**Epinephrine**

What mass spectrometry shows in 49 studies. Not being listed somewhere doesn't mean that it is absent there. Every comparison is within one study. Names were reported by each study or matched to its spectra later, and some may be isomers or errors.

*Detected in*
urine (Homo sapiens): 4 studies
blood serum (Homo sapiens): 3 studies
heart (Mus musculus): 3 studies
brain (Mus musculus): 3 studies
feces (Homo sapiens): 2 studies
blood plasma (Mus musculus): 2 studies
bone marrow-derived macrophages (Mus musculus): 2 studies
liver (Mus musculus): 2 studies
lung (Mus musculus): 2 studies
kidney (Mus musculus): 2 studies
blood plasma (Capra hircus): 1 study
fruit (Eriobotrya japonica): 1 study
pancreas (Homo sapiens): 1 study
scalp (Homo sapiens): 1 study
pancreatic cyst fluid (Homo sapiens): 1 study
breast milk (Homo sapiens): 1 study
red blood cells (Homo sapiens): 1 study
cerebrospinal fluid (Homo sapiens): 1 study
peripheral blood mononuclear cells (Homo sapiens): 1 study
blood plasma (Homo sapiens): 1 study
blood (Homo sapiens): 1 study
platelets (Homo sapiens): 1 study
left ventricle (Homo sapiens): 1 study
right atrium (Homo sapiens): 1 study
right ventricle (Homo sapiens): 1 study
adrenal gland (Mus musculus): 1 study
hypothalamus (Mus musculus): 1 study
nucleus accumbens (Mus musculus): 1 study
quadriceps muscle (Mus musculus): 1 study
red blood cells (Mus musculus): 1 study
feces (Mus musculus): 1 study
skeletal muscle (tibialis anterior) (Mus musculus): 1 study
skeletal muscle (upper arm) (Mus musculus): 1 study
cerebrospinal fluid (Mus musculus): 1 study
cerebral cortex (Mus musculus): 1 study
hypothalamus neurons (Mus musculus): 1 study
tumor-associated myeloid cells (Mus musculus): 1 study
blood serum (Mus musculus): 1 study
blood CD8+ T cells (Mus musculus): 1 study
peripheral blood mononuclear cells (Mus musculus): 1 study
liver macrophages (Mus musculus): 1 study
cortex (Mus musculus): 1 study
hippocampus (Mus musculus): 1 study
spleen (Mus musculus): 1 study
blood plasma (Rattus norvegicus): 1 study
lung (Rattus norvegicus): 1 study
cerebral cortex (Rattus norvegicus): 1 study
feces (microbial community with Mus musculus): 1 study

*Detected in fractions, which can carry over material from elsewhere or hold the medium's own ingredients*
reactor water, culture medium (microbial community): 1 study

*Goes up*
8 Gy irradiation vs not irradiated, both after saline infusion — stool of mice — 1.7× (n=4)
11 Gy irradiation vs not irradiated, after iron dextran infusion — red blood cells of mice — 1.7× (n=5)
last week before death vs more than 12 weeks before death — urine of patients with lung cancer — 1.7× (n=26)
2 weeks before death vs more than 12 weeks before death — urine of patients with lung cancer — 3.1× (n=18)

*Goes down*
Snell dwarf vs normal — plasma of fasted young adult female mice of the Snell line — 3.4× (n=8)
GHR knockout vs wild type — plasma of fasted young adult male mice of the global GHR knockout line — 2.7× (n=6)
Snell dwarf vs normal — plasma of fasted young adult male mice of the Snell line — 4.1× (n=6)
CHCHD10 S59L/+ knock-in vs wild type — heart of symptomatic mice — 1.7× (n=12)
beta-thalassemia model vs wild type — liver of aged mice vs liver of aged C57BL/6 mice — 2.1× (n=9)
Berkeley sickle cell model vs wild type — liver of aged mice vs liver of aged C57BL/6 mice — 3.2× (n=8)
ischemic acute kidney injury (24 h) vs sham surgery (24 h) — lung of adult male C57BL/6 mice — 1.7× (n=10)